Cricetulus griseus Tra2b (Transformer 2 beta homolog) [G3HKN2]

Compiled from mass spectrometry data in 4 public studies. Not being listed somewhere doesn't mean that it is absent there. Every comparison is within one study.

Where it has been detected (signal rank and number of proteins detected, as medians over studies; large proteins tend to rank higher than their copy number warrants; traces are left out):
- CHO-K1 cells | no. 1100 of 4400 (3 studies, 630 to 1300)
- CHO cells | no. 680 of 1100 (1 study)
- CHO-K1GS cells | no. 2100 of 4700 (1 study)